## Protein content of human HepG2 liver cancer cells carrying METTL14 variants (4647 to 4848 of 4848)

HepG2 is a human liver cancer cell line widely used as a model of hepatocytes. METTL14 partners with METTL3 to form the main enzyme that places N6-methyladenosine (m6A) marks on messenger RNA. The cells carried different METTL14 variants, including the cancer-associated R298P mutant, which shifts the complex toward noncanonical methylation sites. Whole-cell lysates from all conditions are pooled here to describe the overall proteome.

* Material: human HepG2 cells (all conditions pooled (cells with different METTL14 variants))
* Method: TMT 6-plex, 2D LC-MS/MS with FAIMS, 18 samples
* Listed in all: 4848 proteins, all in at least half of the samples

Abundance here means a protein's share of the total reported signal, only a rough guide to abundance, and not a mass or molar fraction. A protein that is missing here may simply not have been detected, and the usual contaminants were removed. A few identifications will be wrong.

Rank,Gene,Share (ppm)
4647,FAM98C,0.5
4648,ACOT8,0.5
4649,AGAP3,0.5
4650,FNDC3B,0.5
4651,TUT7,0.5
4652,USP37,0.49
4653,MASTL,0.49
4654,LIMK2,0.49
4655,PHLPP1,0.49
4656,CHST14,0.49
4657,PLEKHA2,0.49
4658,RRP15,0.49
4659,DNA2,0.49
4660,TRAPPC11,0.47
4661,GGT7,0.47
4662,TTPA,0.47
4663,USE1,0.47
4664,NAA16,0.47
4665,SEC16B,0.46
4666,RBM15,0.46
4667,PCK1,0.46
4668,METTL15,0.46
4669,NOL11,0.45
4670,ABCA1,0.45
4671,RBSN,0.45
4672,EDEM2,0.45
4673,STEEP1,0.44
4674,RUFY3,0.44
4675,STAG2,0.44
4676,RNF25,0.44
4677,FBXO17,0.44
4678,TUSC2,0.44
4679,DAGLB,0.44
4680,DPH2,0.44
4681,ANKRD46,0.44
4682,DCAF10,0.44
4683,RRS1,0.43
4684,CNOT6L,0.43
4685,TMEM126A,0.43
4686,HAUS6,0.42
4687,SLU7,0.42
4688,HERPUD1,0.42
4689,RRAS,0.42
4690,METTL26,0.42
4691,KRI1,0.42
4692,HHEX,0.42
4693,SEC61G,0.42
4694,LIG3,0.41
4695,KDM4A,0.41
4696,SDC1,0.4
4697,PARS2,0.4
4698,PHF3,0.4
4699,NEDD9,0.4
4700,GXYLT1,0.39
4701,FPGT,0.39
4702,PEX1,0.39
4703,SRPK2,0.39
4704,ARHGEF16,0.39
4705,EHBP1L1,0.39
4706,VMA12,0.38
4707,NGDN,0.38
4708,TSPYL1,0.38
4709,CBFA2T2,0.38
4710,CDC37L1,0.38
4711,EPHA2,0.38
4712,GPT,0.37
4713,CAMKMT,0.37
4714,ZC3H11A,0.37
4715,FAM118A,0.36
4716,SLC20A2,0.36
4717,EXOC3L4,0.36
4718,SLC25A15,0.35
4719,CACUL1,0.35
4720,THG1L,0.35
4721,CNOT11,0.35
4722,POLR1D,0.34
4723,MAPDA,0.34
4724,ITPRID2,0.34
4725,LRRC8A/LRRC8C,0.34
4726,UBR1,0.34
4727,DENND1A,0.34
4728,BUB1,0.33
4729,OTUD7B,0.33
4730,TBC1D17,0.33
4731,RILPL1,0.33
4732,INPPL1,0.33
4733,DECR2,0.33
4734,DCAKD,0.33
4735,GIGYF1,0.32
4736,PXMP2,0.32
4737,NFKBIE,0.32
4738,SPATS2,0.32
4739,TMEM192,0.31
4740,ATXN3,0.31
4741,MCL1,0.31
4742,RAB3IP,0.31
4743,ABCC4,0.31
4744,BLTP2,0.31
4745,TAB3,0.31
4746,SHROOM1,0.31
4747,TLK1,0.31
4748,TBC1D8,0.3
4749,LEMD3,0.29
4750,AFG2B,0.29
4751,SLC1A2,0.29
4752,SMYD4,0.28
4753,RXRG/RXRA/RXRB,0.28
4754,DMAC2,0.28
4755,ATP11C,0.28
4756,KBTBD2,0.28
4757,EFR3A,0.28
4758,PDP2,0.28
4759,SMARCA4,0.27
4760,DNAJC17,0.27
4761,ARHGEF11,0.27
4762,HPS5,0.27
4763,DAP,0.26
4764,HLTF,0.26
4765,TRRAP,0.26
4766,DCDC2,0.26
4767,MADD,0.26
4768,PDZD11,0.26
4769,HMCES,0.26
4770,ATP11A,0.25
4771,DDR1,0.25
4772,PCSK9,0.25
4773,EXOC6,0.25
4774,FADD,0.24
4775,LENG8,0.24
4776,MCU,0.24
4777,BAIAP2,0.23
4778,BARGIN,0.23
4779,MYCBP2,0.23
4780,STK11IP,0.23
4781,HAUS7,0.23
4782,CYP19A1,0.23
4783,GFER,0.23
4784,EXT2,0.22
4785,DUSP11,0.22
4786,DCUN1D3,0.22
4787,TRIM41,0.22
4788,RNF170,0.22
4789,ASB9,0.22
4790,ELOA,0.22
4791,MICU2,0.22
4792,SETD9,0.22
4793,SLAIN2,0.22
4794,CD40,0.22
4795,PIK3CB,0.21
4796,MIS18A,0.21
4797,TTYH3,0.21
4798,LEPROT,0.21
4799,KIF3B,0.21
4800,ADAM9,0.21
4801,MMTAG2,0.2
4802,RCE1,0.2
4803,CHAC2,0.2
4804,PDLIM4,0.19
4805,WDR45B,0.19
4806,NLRX1,0.19
4807,WDR43,0.19
4808,KLHL25,0.19
4809,ELL,0.19
4810,ELP4,0.18
4811,OGDHL,0.18
4812,MTCH1,0.18
4813,AKAP12,0.18
4814,KIF2A,0.18
4815,TANK,0.17
4816,ITPR1,0.17
4817,CEP250,0.17
4818,ERCC3,0.17
4819,DTX3L,0.17
4820,COBL,0.16
4821,NKRF,0.16
4822,DDX19B,0.15
4823,TBC1D20,0.15
4824,TBC1D10B,0.15
4825,VEZT,0.14
4826,KLHL42,0.13
4827,C6orf47,0.13
4828,KIFC1,0.13
4829,NRDE2,0.13
4830,SSH1,0.12
4831,LIPC,0.11
4832,SMARCA5,0.1
4833,PPP1R21,0.1
4834,SH3BP1,0.1
4835,THOC7,0.093
4836,ZNF787,0.092
4837,SREBF2,0.089
4838,CLCN2,0.088
4839,HDAC8,0.088
4840,OSBPL10,0.087
4841,LETMD1,0.072
4842,MARK2,0.072
4843,ECT2,0.07
4844,CCNT2,0.069
4845,FAM83H,0.067
4846,MICAL1,0.048
4847,MICAL3,0.045
4848,TCP11L1,0.04